Homo sapiens CBX4, E3 SUMO-protein ligase CBX4

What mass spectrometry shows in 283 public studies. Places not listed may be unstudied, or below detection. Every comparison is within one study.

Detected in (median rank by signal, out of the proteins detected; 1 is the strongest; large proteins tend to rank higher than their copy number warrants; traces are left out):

• NCI-H929 cells	no. 820 of 8500 (1 study)
• RC-K8 cells	no. 1700 of 7800 (1 study)
• VL-17A cells	no. 1700 of 6100 (1 study)
• prostate cancer cells	no. 2200 of 9600 (1 study)
• SK-MEL-239 cells	no. 1700 of 4700 (1 study)
• A549-ACE2 cells (Homo sapiens with Severe acute respiratory syndrome coronavirus 2)	no. 1900 of 5700 (1 study)
• NCI-H660 cells	no. 2600 of 9500 (1 study)
• A549-ACE2 cells (Homo sapiens with Severe acute respiratory syndrome-related coronavirus)	no. 2000 of 5700 (1 study)
• NALM-6 cells	no. 2500 of 8100 (1 study)
• CHP-212 cells	no. 1200 of 1900 (1 study)
• LNCaP AI cells	no. 2400 of 6700 (1 study)
• T-ALL cells	no. 2500 of 7500 (1 study)
• RS4;11 cells	no. 2300 of 5800 (1 study)
• MM6 cells	no. 2400 of 5900 (1 study)
• cancer cell lines	no. 2700 of 7300 (1 study)
• OMM2.5 cells	no. 1800 of 3400 (1 study)
• JJN-3 cells	no. 2900 of 8400 (1 study)
• ML-2 cells	no. 2400 of 5800 (1 study)
• K029A cells	no. 2700 of 6600 (1 study)
• pancreatic cancer cells	no. 2100 of 4000 (1 study)
• Mono-Mac-6 cells	no. 2600 of 6000 (1 study)
• skin tumor	no. 2700 of 6500 (1 study)
• UT-7 cells	no. 2600 of 5900 (1 study)
• U-937 cells	no. 2800 of 6400 (3 studies, 2600 to 4200)
• SK-BR-3 cells	no. 2700 of 5700 (2 studies, 1700 to 3700)
• MD55A3 cells	no. 3100 of 7700 (1 study)
• neurons	no. 2700 of 5800 (1 study)
• SW480 cells	no. 3400 of 8500 (2 studies, 2400 to 4400)
• KM12L4a cells	no. 2800 of 5600 (1 study)
• MDA-MB-468 cells	no. 3100 of 6700 (3 studies, 2800 to 6300)
• OPM-2 cells	no. 3400 of 8100 (1 study)
• OCI-AML2 cells	no. 2900 of 6100 (1 study)
• OCI-AML3 cells	no. 2900 of 6000 (1 study)
• ME-1 cells	no. 2900 of 5800 (1 study)
• neural progenitor cells	no. 3100 of 6700 (2 studies, 2800 to 3400)
• double-positive cells	no. 2900 of 5800 (1 study)
• NLF cells	no. 2300 of 3600 (1 study)
• MCF-7 cells	no. 3300 of 7200 (11 studies, middle half 2900 to 4000)
• A549 cells (Homo sapiens with Influenza A virus)	no. 3700 of 8800 (2 studies)
• MOLM-13 cells	no. 3400 of 7600 (2 studies, 3100 to 3800)
• BT-20 cells	no. 3600 of 8100 (1 study)
• PL-21 cells	no. 3000 of 5700 (1 study)
• Kasumi-1 cells	no. 3100 of 5900 (1 study)
• MDA-MB-231-LM2 cells	no. 3000 of 5600 (1 study)
• MM1 cells	no. 3100 of 5900 (1 study)
• T47D cells	no. 3200 of 6200 (2 studies, 3000 to 3400)
• medulloblastoma	no. 3700 of 8200 (1 study)
• medulloblastoma tumor	no. 3700 of 8300 (1 study)
• SKM-1 cells	no. 3200 of 6000 (1 study)
• Jurkat cells	no. 3600 of 7500 (9 studies, middle half 3200 to 3900)
• PLB-985 cells	no. 3200 of 5900 (1 study)
• Hep3B2.1-7 cells	no. 3400 of 6600 (1 study)
• soleus muscle	no. 3200 of 5800 (1 study)
• OCI-Ly1 cells	no. 3700 of 7900 (1 study)
• PSN1 cells	no. 4000 of 8900 (1 study)
• H460 cells	no. 3400 of 6500 (1 study)
• EOL-1 cells	no. 3200 of 5900 (1 study)
• TT cells	no. 3800 of 8100 (1 study)
• iPSC-derived neuronal cells	no. 3700 of 7600 (1 study)
• A375 cells	no. 3800 of 8000 (4 studies, 3500 to 5200)
• 22Rv1 cells	no. 3500 of 6700 (3 studies, 3000 to 4000)
• HepG2 cells	no. 3800 of 7800 (11 studies, middle half 3200 to 4100)
• BT-474 cells	no. 3800 of 7700 (2 studies, 3000 to 4500)
• 451Lu cells	no. 2700 of 4000 (1 study)
• SEM cells	no. 3900 of 8100 (1 study)
• OCI-AML5 cells	no. 3300 of 5900 (1 study)
• WaGa cells (Homo sapiens with Merkel cell polyomavirus)	no. 2700 of 4000 (1 study)
• HL-60 cells	no. 3300 of 5700 (1 study)
• telencephalic organoids	no. 3400 of 5900 (1 study)
• WM239A cells	no. 3700 of 7200 (1 study)
• SW620 cells	no. 3600 of 6800 (3 studies, 3300 to 4400)
• THP-1 cells	no. 3500 of 6100 (7 studies, 2500 to 4000)
• HEL92.1.7 cells	no. 3400 of 5800 (1 study)
• A549 cells	no. 3900 of 7600 (10 studies, middle half 3300 to 4400)
• Hs 578T cells	no. 3300 of 5500 (1 study)
• K562 cells	no. 3900 of 7500 (8 studies, middle half 3500 to 4200)
• KG-1 cells	no. 3500 of 6000 (1 study)
• iPSC-derived neural cells	no. 4100 of 8300 (1 study)
• MDA-MB-231 cells	no. 3600 of 6400 (9 studies, middle half 3200 to 4300)
• iPSC-derived dopaminergic neurons	no. 4300 of 8800 (1 study)
• LNCaP cells	no. 3700 of 6400 (4 studies, 2700 to 4400)
• SUM159PT cells	no. 3700 of 6400 (3 studies, 2700 to 4000)
• NB4 cells	no. 3500 of 6000 (1 study)
• HT-29 cells	no. 4200 of 8300 (4 studies, 3000 to 5000)
• LP-1 cells	no. 4100 of 8100 (1 study)
• PANC-1 cells	no. 4200 of 8200 (2 studies, 3300 to 5100)
• Flp-In T-REx 293 cells	no. 4200 of 8300 (1 study)
• NB1 cells	no. 4200 of 8300 (2 studies, 3900 to 4600)
• SIG-M5 cells	no. 3500 of 5800 (1 study)
• 1321N1 cells	no. 4800 of 11000 (1 study)
• CD4+ T cells	no. 4100 of 7700 (1 study)
• MV4-11 cells	no. 4000 of 7400 (3 studies, 2800 to 4200)
• KG-1a cells	no. 3600 of 6000 (1 study)
• MIA PaCa-2 cells	no. 3900 of 7000 (1 study)
• SaOS-2 cells	no. 4000 of 7000 (1 study)
• patient-derived tumoroids	no. 3900 of 6600 (1 study)
• bone marrow plasma cells	no. 3700 of 5900 (1 study)
• OV231 cells	no. 4000 of 7200 (1 study)
• MEL202 R625G-DEG cells	no. 4200 of 7900 (1 study)
• HEK293T cells	no. 4200 of 7600 (11 studies, middle half 3500 to 4400)
• lymphoma cell lines	no. 4600 of 9100 (1 study)
• KBM-7 cells	no. 4200 of 7500 (1 study)
• melanoma cells	no. 4100 of 7400 (1 study)
• Ramos cells	no. 3900 of 6700 (2 studies, 3700 to 4100)
• DLD-1 cells	no. 4600 of 9300 (2 studies, 3500 to 5800)
• BT-549 cells	no. 4000 of 7000 (1 study)
• RPMI-8226 cells	no. 3800 of 6200 (2 studies, 2600 to 5000)
• HCT116 cells	no. 4100 of 7100 (12 studies, middle half 3700 to 4800)
• JeKo-1 cells	no. 3600 of 5500 (1 study)
• placenta barrier model	no. 4100 of 7000 (1 study)
• OV81.2 cells	no. 4100 of 7200 (1 study)
• MEG-01 cells	no. 4100 of 7300 (2 studies, 3700 to 4600)
• D283 Med cells	no. 4800 of 9600 (1 study)
• HaCaT cells	no. 4400 of 8100 (2 studies, 4100 to 4700)
• SET-2 cells	no. 3800 of 5900 (1 study)
• SH-SY5Y cells	no. 4600 of 8900 (4 studies, 3400 to 5200)
• LGG275 astrocytoma cells	no. 3600 of 5300 (1 study)
• SK-N-BE(2) cells (Homo sapiens with Human alphaherpesvirus 3)	no. 3700 of 5600 (1 study)
• PEO1 cells	no. 3900 of 6300 (1 study)
• HaCaT cells (Homo sapiens with Human alphaherpesvirus 1)	no. 3800 of 5800 (1 study)
• SK-MEL-28 cells	no. 5200 of 11000 (1 study)
• HMy2.C1R cells	no. 4400 of 7700 (1 study)
• MOLT-4 cells	no. 3700 of 5600 (2 studies, 3300 to 4200)
• U2OS cells	no. 4700 of 8700 (3 studies, 4600 to 4800)
• A-498 cells	no. 4300 of 7400 (1 study)
• Huh7 cells (Homo sapiens with MERS coronavirus)	no. 4200 of 6900 (1 study)
• HT-1080 cells	no. 4700 of 8500 (2 studies, 4500 to 4800)
• LS180 cells	no. 5300 of 11000 (1 study)
• SNU-423 cells	no. 4100 of 6600 (1 study)
• cerebral organoids	no. 4000 of 6100 (1 study)
• MCF10A cells	no. 4300 of 7200 (5 studies, 2700 to 5700)
• SNU-C5 cells (Homo sapiens with Escherichia coli)	no. 4900 of 9100 (1 study)
• SNU-C5 cells	no. 4600 of 8000 (1 study)
• BE(2)-C cells	no. 4400 of 7400 (1 study)
• Huh7 cells	no. 4500 of 7500 (8 studies, middle half 4200 to 5600)
• SW1990 cells	no. 4400 of 7000 (1 study)
• SK-N-BE(2) cells	no. 3900 of 5600 (1 study)
• COR-L24 cells	no. 4800 of 8500 (1 study)
• Huh7 cells (Homo sapiens with SARS coronavirus)	no. 4200 of 6500 (1 study)
• OVCAR-8 cells	no. 4300 of 6600 (1 study)
• A2780 cells	no. 4600 of 7600 (2 studies)
• HEK293 cells	no. 4600 of 7500 (15 studies, middle half 3500 to 5100)
• H441 cells	no. 4700 of 7700 (2 studies, 4100 to 5300)
• SU.86.86 cells	no. 4800 of 7900 (1 study)
• Huh7 cells (Homo sapiens with Severe acute respiratory syndrome coronavirus 2)	no. 4700 of 7600 (1 study)
• NCI-H2030 cells	no. 4300 of 6200 (1 study)
• N/TERT-1 keratinocytes	no. 4500 of 6900 (1 study)
• U1 cells (Homo sapiens with Human immunodeficiency virus 1)	no. 4400 of 6400 (1 study)
• PC-3 cells	no. 4800 of 7600 (3 studies, 3700 to 5100)
• cultured cancer cells	no. 5100 of 8300 (1 study)
• MCF7 and T47D cells	no. 4900 of 7400 (1 study)
• Ishikawa cells	no. 4700 of 6800 (1 study)
• AsPC-1 cells	no. 4700 of 6700 (1 study)
• 293T cells (Homo sapiens with Severe acute respiratory syndrome coronavirus 2)	no. 5000 of 7600 (1 study)
• 293T cells	no. 5000 of 7600 (1 study)
• RKO cells	no. 4900 of 7300 (3 studies, 3900 to 5000)
• Ewing sarcoma cells	no. 5000 of 7300 (1 study)
• ARPE-19 cells	no. 5300 of 8300 (1 study)
• VCaP cells	no. 4900 of 7100 (1 study)
• hTERT RPE-1 cells	no. 5200 of 7800 (2 studies, 4800 to 5500)
• HMC3 cells	no. 5300 of 8100 (2 studies, 5200 to 5300)
• LM2 cells	no. 4900 of 7100 (1 study)
• lung	no. 5500 of 8800 (1 study)
• gastric cancer cell lines	no. 5200 of 7500 (1 study)
• KYSE-270 cells	no. 5400 of 8300 (1 study)
• KCNR cells	no. 5700 of 8700 (1 study)
• iPSC-derived astrocytes (Homo sapiens with JC polyomavirus)	no. 5300 of 7600 (1 study)
• Merkel cell carcinoma xenograft tumor (Homo sapiens with Mus musculus)	no. 6500 of 11000 (1 study)
• T-REx-293 cells	no. 5900 of 8900 (1 study)
• LPS141 cells	no. 5700 of 8200 (1 study)
• colorectal tumor	no. 6400 of 10000 (1 study)
• iPSC-derived cardiomyocytes	no. 7100 of 11000 (1 study)

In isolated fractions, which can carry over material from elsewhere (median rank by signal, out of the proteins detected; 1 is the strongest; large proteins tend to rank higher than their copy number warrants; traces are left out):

• Huh7 cells, nucleus	no. 1200 of 4200 (1 study)
• HEK293F cells, nucleus	no. 1500 of 5100 (1 study)

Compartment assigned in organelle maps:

• nucleus	U2OS cells, NCI-H1568 cells, NCI-H1975 cells, NCI-H2009 cells, NCI-H727 cells, Flp-In 293 cells, HEK293 cells, iNeurons
• high-density nucleosol, including ribosome	HCC827 cells, MCF7 cells, NCI-H322 cells, U251 cells

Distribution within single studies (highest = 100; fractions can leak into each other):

• bone cancer cell lines 100, upper aerodigestive tract cancer cell lines 77, skin cancer cell lines 77, esophagus cancer cell lines 75, down to thyroid cancer cells 32
• SK-BR-3 cells 100, LCC2 cells 77, MCF7 cells 77, HCC1569 cells 61, down to BT-549 cells 44
• HCC1419 cells 100, MCF7 cells 88, CAL-51 cells 68, HCC1143 cells 65, down to SUM149PT cells 38
• SUM185PE cells 100, MDA-MB-453 cells 72, MDA-MB-468 cells 67, MDA-MB-231 cells 67, down to HCC2157 cells 55
• RS4;11 cells 100, MM6 cells 96, ML-2 cells 91, THP-1 cells 89, down to SD-1 cells 28
• SK-MEL-3 cells 100, SH-4 cells 67, RPMI-7951 cells 64, G-361 cells 28, down to A375 cells 16
• TT cells 100, COR-L24 cells 61, SU.86.86 cells 49, KYSE-270 cells 33
• Jurkat cells 100, CAL-33 cells 67, HEK293T cells 61, SK-N-AS cells 40
• NOMO-1 cells 100, K562 cells 46, MOLM-16 cells 24

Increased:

• human 22Rv1 prostate cancer cells vs human RWPE-1 benign prostate epithelial cells; 22Rv1 prostate cancer cells vs benign RWPE-1 cells, both in MEM: 2× (n=3)
• human A549 cells; influenza A virus infection (18 h) vs mock: 1.5× (n=3)
• human A549-ACE2 cells; tubercidin vs DMSO, SARS-CoV-2 infected: 1.6× (n=4)
• human stem cell-derived lung alveolar type II epithelial cells; nsp15 K290A EndoU mutant vs wild-type SARS-CoV-2 (72 h): quantified only in K290A 72h (n=3)
• chromatin fraction of human BLaER1 cells; 24 h after induction vs uninduced, both DMSO vehicle: 2.9× (n=3)
• human Calu-3 lung adenocarcinoma cells; ancestral SARS-CoV-2 (3 days) vs UV-inactivated ancestral virus: 1.4× (n=3)
• human Calu-3 lung adenocarcinoma cells; ancestral SARS-CoV-2 (3 days) vs not infected: 1.4× (n=3)
• human Calu-3 lung adenocarcinoma cells; alpha variant SARS-CoV-2 (3 days) vs not infected: 1.4× (n=3)
• colorectal cancer patient-derived organoid cells expanded in culture; interferon gamma (600 ng/ml, 48 h) vs DMSO vehicle control: 1.8× (n=3)
• patient-derived GNS166 glioma stem cells cultured as adherent neural stem cell cultures; 5 µM FRB44 vs untreated: 1.7× (n=4)
• patient-derived GNS166 glioma stem cells cultured as adherent neural stem cell cultures; 5 µM FRB56 vs untreated: 1.7× (n=4)
• human HEK293 cells; FLAG-UPF3A overexpression vs wild type: quantified only in UPF3A overexpression (n=4)
• human HEK cells with inducible His-tagged SPG7; doxycycline-induced SPG7 E409Q vs uninduced (DMSO): 1.5× (n=5)
• human HEK293T cells; cysteine-free vs cysteine-containing medium, non-targeting siRNA: 1.7× (n=3)
• human HepG2 hepatoma cells; acetaminophen plus interleukin-6 vs interleukin-6 alone: 1.6× (n=3)
• human HepG2 hepatoma cells; diclofenac plus interleukin-6 vs interleukin-6 alone: 1.6× (n=3)
• human HepG2 hepatoma cells; acetaminophen vs DMSO vehicle: 1.6× (n=3)
• human HepG2 hepatoma cells; diclofenac vs DMSO vehicle: 1.6× (n=3)
• human HFFF-TERT fibroblasts; MG132 (from 2 h after infection) vs no MG132, in vaccinia virus infection at 12 h: 2.7× (n=3)
• human HT-29 colorectal adenocarcinoma cells; 25 µM mitragynine (24 h) vs DMSO vehicle: 2.7× (n=5)
• human HT-29 colorectal adenocarcinoma cells; 50 µM mitragynine (24 h) vs DMSO vehicle: 4.7× (n=5)
• human induced pluripotent stem cells differentiated into keratinocytes in culture; day 17 of differentiation vs day 0: 1.8× (n=5)
• human KOLF2.1J iPSCs differentiated into neurons in culture; day 7 of neuronal differentiation vs undifferentiated iPSCs: 4.8× (n=5)
• human KOLF2.1J iPSCs differentiated into neurons in culture; day 10 of neuronal differentiation vs undifferentiated iPSCs: 4.6× (n=5)
• human KOLF2.1J iPSCs differentiated into neurons in culture; day 14 of neuronal differentiation vs undifferentiated iPSCs: 4.7× (n=5)
• human KOLF2.1J iPSCs differentiated into neurons in culture; day 21 of neuronal differentiation vs undifferentiated iPSCs: 4.4× (n=5)
• human KOLF2.1J iPSCs differentiated into neurons in culture; day 28 of neuronal differentiation vs undifferentiated iPSCs: 4.7× (n=5)
• human LNCaP prostate cancer cells vs human RWPE-1 benign prostate epithelial cells; LNCaP prostate cancer cells vs benign RWPE-1 cells, both in MEM: 2.3× (n=3)
• human OCI-Ly18 diffuse large B cell lymphoma cells; DOT1L inhibitor plus EZH2 inhibitor vs DMSO: 1.5× (n=4)
• human PaTu-8902 pancreatic cancer cells; 5 uM brequinar (24 h) vs DMSO: 1.4× (n=3)
• human PaTu-8988T pancreatic cancer cells; 5 uM brequinar (24 h) vs DMSO: 3× (n=3)
• human SEM B-cell acute lymphoblastic leukemia cells carrying an auxin-inducible degron on CTCF; CTCF degradation by IAA (24 h) vs untreated: 1.3× (n=3)
• in vitro differentiated human SGBS adipocytes; 10 µM TBBPA vs DMSO (8 days): 1.8× (n=4)
• in vitro differentiated human SGBS adipocytes; 10 µM TCBPA vs DMSO (8 days): 1.8× (n=4)
• human SH-SY5Y neuroblastoma cells; FT671 vs DMSO, undifferentiated: 2× (n=3)
• human SKOV3-IP1 ovarian cancer cells; 500 nM decitabine vs untreated: 17× (n=3)
• human SW620 colorectal adenocarcinoma cells vs human SW480 colorectal adenocarcinoma cells; SW620 vs SW480 cells: 2× (n=3)
• human THP-1 cells; Semliki Forest virus infection vs mock: 2.2× (n=4)

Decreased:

• human 22Rv1 prostate cancer cells; PeS-9 (4 µM, 48 h) vs DMSO vehicle: 1.8× (n=3)
• human A375 melanoma cells; CR-1-31-B (10 nM, 36 h) vs DMSO: 1.7× (n=4)
• primary B cells isolated from human peripheral blood and cultured; EBV infection (2 days) vs uninfected: 1.8× (n=3)
• primary B cells isolated from human peripheral blood and cultured; EBV infection (4 days) vs uninfected: 1.4× (n=3)
• primary B cells isolated from human peripheral blood and cultured; EBV infection (7 days) vs uninfected: 1.5× (n=3)
• primary B cells isolated from human peripheral blood and cultured; EBV infection (14 days) vs uninfected: 1.5× (n=3)
• primary B cells isolated from human peripheral blood and cultured; EBV infection (28 days) vs uninfected: 1.5× (n=3)
• human Calu-3 cells; SARS-CoV-2 infection (24 h) vs mock: 1.9× (n=3)
• differentiated epithelial cells of human colon organoids grown in vitro vs stem cells of human colon organoids grown in vitro; differentiated cells vs stem cells: 1.5× (n=3)
• human HCC827 lung adenocarcinoma cells; gefitinib-resistant HCC827/GR vs parental HCC827: 1.8× (n=3)
• human HCT116 colorectal cancer cells; BRG1 knockout after 8 months vs early time point: 1.4× (n=2)
• human HEK293 cells; BI03058451 (1 µM, 24 h) vs DMSO: 1.8× (n=3)
• human HEK293 cells; cycloheximide (100 µg/ml, 24 h) vs DMSO: 1.8× (n=3)
• human HEK293 cells; CC-885 (1 µM, 24 h) vs DMSO: 1.7× (n=3)
• human HMC3 microglial cells; Torin2 (24 h) vs DMSO: 1.6× (n=3)
• total lysate of human IMR90 lung fibroblasts; replicative senescent vs proliferative: 1.6× (n=4)
• human iPSC-derived (KOLF2.1J) neurons differentiated for 21 days; HSV-1 (MOI 0.1, 5 days) vs mock infection: 1.7× (n=3)
• human JMSU1 bladder cancer cells; erdafitinib-resistant vs parental: 1.5× (n=3)
• human K562 chronic myeloid leukemia cells and their imatinib-resistant derivative ImR; imatinib-resistant ImR vs parental K562, both drug-free: 1.6× (n=4)
• human LM3 hepatocellular carcinoma cells; MALAT1 knockdown vs negative control: quantified only in control (n=3)
• human MCF10A cells; TGF-β1 (10 days) vs untreated: 1.3× (n=2)
• human MDA-MB-231 breast cancer cells; palbociclib (7 days) vs DMSO, serum-free medium for the last 24 h: 1.3× (n=3)
• human MDA-MB-231 triple-negative breast cancer cells; radioresistant vs parental (radiosensitive): 1.6× (n=3)
• Mel-167 circulating melanoma tumor cell line with doxycycline-inducible CTTN shRNA; doxycycline-induced CTTN knockdown vs uninduced: 2× (n=3)
• human PANC-1 pancreatic cancer cells; RMC-7977 (168 h) vs DMSO: 1.9× (n=3)
• human induced pluripotent stem cell-derived retinal pigment epithelium monolayers; 12 h after enzymatic dissociation vs undissociated monolayer: 1.4× (n=3)
• PMA-differentiated human THP-1 macrophages vs human THP-1 cells; PMA-differentiated M0 macrophages vs undifferentiated THP-1 monocytes: 2.3× (n=3)
• human UM-Chor1 chordoma cells expressing Cas9; TBXT-inhibiting DARPin D4 vs control DARPin E3_5, both with IGFBP3 knockout: 2.8× (n=3)

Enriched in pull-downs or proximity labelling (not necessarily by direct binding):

• streptavidin pull-downs of biotinylated proteins from human A549 cells expressing BRD9-TurboID vs streptavidin pull-downs of biotinylated proteins from human A549 cells expressing mCherry-TurboID; BRD9-TurboID vs mCherry-TurboID control: quantified only in BRD9 untreated (n=3)
• nuclear extract pull-downs from human diffuse midline glioma cells; CBX4 pull-down vs parental control: 220× (n=3)
• anti-FLAG pull-downs from human DU145 cells; SpCas9-Flag pull-down vs negative control pull-down: 2.3× (n=3)
• anti-RING1B pull-downs from human fibroblasts vs anti-IgG pull-downs from human fibroblasts; RING1B pull-down vs IgG control, cycling cells: quantified only in Cycling RING1B (n=3)
• anti-RING1B pull-downs from human fibroblasts vs anti-IgG pull-downs from human fibroblasts; RING1B pull-down vs IgG control, quiescent cells: quantified only in Quiescent RING1B (n=3)
• tagged-bait pull-downs from human Flp-In T-REx 293 cells; ADAR1 p110 wild-type bait vs GFP control bait, interferon treated: quantified only in p110 WT IFN (n=3)
• tagged-bait pull-downs from human Flp-In T-REx 293 cells; ADAR1 p150 wild-type bait vs GFP control bait, interferon treated: quantified only in p150 WT IFN (n=3)
• streptavidin pull-downs from human HCT116 cells; ZC3H4-TurboID pull-down vs wild-type control pull-down: 3.2× (n=5)
• streptavidin pull-downs from human HEK293 cells; EHMT2-BirA*Flag pull-down vs BirA*Flag alone: quantified only in EHMT2 BioID (n=3)
• GFP-Trap pull-downs from human HEK293 cells overexpressing EGFP-tagged constructs; EGFP-MAST1 truncation mast27 pull-down vs EGFP alone: 8.9× (n=3)
• GFP-Trap pull-downs from human HEK293 cells overexpressing EGFP-tagged constructs; EGFP-MAST1 truncation mast116 pull-down vs EGFP alone: 15× (n=3)
• GFP-Trap pull-downs from human HEK293 cells overexpressing EGFP-tagged constructs; EGFP-MAST1 truncation mast168 pull-down vs EGFP alone: 12× (n=3)
• human 293T cells; organic solvent extraction followed by Ti4+-IMAC capture vs total cell lysate: quantified only in Ti4+-IMAC capture (n=3)
• streptavidin pull-downs of biotinylated proteins from human HEK293T cells expressing BioID-Myc constructs; BioID-Myc-EYA4 pull-down vs BioID-Myc alone: 5.2× (n=4)
• streptavidin pull-downs of biotinylated proteins from human HEK293T cells expressing miniTurbo fusions; MAFG miniTurbo pull-down (DMSO) vs NLS-miniTurbo control: quantified only in MAFG DMSO (n=2)
• anti-dsRNA antibody pull-downs from RNase T1-treated human HEK293T cell lysate; K1 anti-dsRNA antibody pull-down vs control, after RNase T1 treatment: 7.3× (n=4)
• RNA-binding protein pull-downs from human Jurkat T cells co-incubated with EVs from RBE cells; EV RNA-tagged pull-down vs control, 1 h co-incubation: 2.6× (n=3)
• anti-IgG, anti-CXXC1 and anti-SETD1 immunoprecipitations from human multiple myeloma cells; CXXC1 pull-down vs IgG control: quantified only in CXXC1 IP (n=4)
• human NCI-H69 small cell lung cancer cells; EZH2 ProtA-TurboID vs IgG control, after DMSO: 3.7× (n=3)
• streptavidin pull-downs from human U2OS cell lines stably expressing TurboID constructs; TurboID-PML wild type vs TurboID alone: quantified only in PML WT (n=3)
• streptavidin pull-downs from human U2OS cell lines stably expressing TurboID constructs; TurboID-PML wild type vs TurboID alone, both with arsenic trioxide: quantified only in PML WT ATO (n=3)
• streptavidin pull-downs from human U2OS Flp-In T-REx cells expressing TurboID fusions, induced with tetracycline for 24 h; TurboID-Δ133p53α pull-down vs TurboID alone: quantified only in Δ133p53α (n=3)
• streptavidin pull-downs after antibody-targeted ProtA-Turbo biotinylation in human U937 cells; H3K9me3-targeted ProtA-Turbo vs IgG-targeted control: 2.3× (n=3)

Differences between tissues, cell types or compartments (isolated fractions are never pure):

• Homo sapiens CD4+ T cells; nucleus vs cytosol, resting cells: 7.6× higher (n=3)
• Homo sapiens HEK293F cells; nuclear fraction vs cytoplasmic fraction: quantified only in nucleus input (n=4)
• Homo sapiens; HT-29 cells vs iPSCs: 7.7× higher (n=3)
• Homo sapiens; hSYN1::dTomato+ neurons vs SOX2::EGFP+ progenitors at day 40: 1.4× higher (n=3)
• Homo sapiens; hSYN1::dTomato+ neurons vs SOX2::EGFP+ progenitors at day 90: 1.3× higher (n=3)

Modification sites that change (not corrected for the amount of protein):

• S182 phosphorylation (O00257): human DLD-1 cells; 10% serum (10 min) vs untreated: 1.9× higher (n=4)
• S182 phosphorylation (O00257): human HaCaT cells; 10% serum (10 min) vs untreated: 2× higher (n=4)
• S182 phosphorylation (O00257): human PANC-1 pancreatic carcinoma cells; vvDD-IL2 vaccinia virus infection vs mock: 1.4× higher (n=4)
• S182 phosphorylation (O00257): human retinal pigment epithelial cells; USP7 inhibitor (2 h) vs untreated: 2× higher (n=3)
• S182 phosphorylation (O00257): human retinal pigment epithelial cells; USP7 inhibitor (4 h) vs untreated: 2.1× higher (n=2)
• S182 phosphorylation (O00257): human retinal pigment epithelial cells; okadaic acid vs untreated: 2.3× higher (n=3)
• S182 phosphorylation (O00257): human skin-derived mast cells cultured from skin; SCF (8 min) vs untreated: quantified only in SCF 8 min (n=3)
• S182 phosphorylation (O00257): human skin-derived mast cells cultured from foreskin tissue; SCF (8 min) vs untreated: quantified only in SCF 8 min (n=3)
• S291 phosphorylation (O00257): human NCI-H358 lung cancer cells; MRTX1257 (24 h) vs DMSO: 1.6× lower (n=4)
• S291 phosphorylation (O00257): human MIA PaCa-2 pancreatic cancer cells; MRTX1257 (24 h) vs DMSO: 1.4× lower (n=4)
• S291 phosphorylation (O00257): human pluripotent stem cells differentiating into cerebral organoids; 4 days vs 0 min of differentiation: 1.4× higher (n=4)
• S291 phosphorylation (O00257): human pluripotent stem cells differentiating into cerebral organoids; 8 days vs 0 min of differentiation: 1.7× higher (n=4)
• S345 phosphorylation (O00257): human PANC-1 pancreatic carcinoma cells; vvDD-IL2 vaccinia virus infection vs mock: 1.3× higher (n=4)
• S349 phosphorylation (O00257): human MM.1S multiple myeloma cells; 18 nM carfilzomib (24 h) vs DMSO: 6.9× higher (n=3)
• S415 phosphorylation (O00257): human NCI-H358 lung cancer cells; MRTX1257 (24 h) vs DMSO: 2.3× lower (n=4)
• S415 phosphorylation (O00257): human NCI-H358 lung cancer cells; MRTX1257 (72 h) vs DMSO: 1.7× lower (n=4)
• S415 phosphorylation (O00257): human SW-480 colorectal adenocarcinoma cells; LB-100 (4 µM, 12 h) vs untreated: 1.7× higher (n=4)
• S415 phosphorylation (O00257): human T24 bladder cancer cells; hypoxia and glucose deprivation vs normoxia and glucose-replete: 2.4× lower (n=3)
• S434 phosphorylation (O00257): human BL-2 Burkitt lymphoma cells; 30 min anti-IgM stimulation vs unstimulated, both with DMSO solvent: 1.7× higher (n=2)
• S442 phosphorylation (O00257): human HaCaT cells; 10% serum (10 min) vs untreated: 4.2× lower (n=4)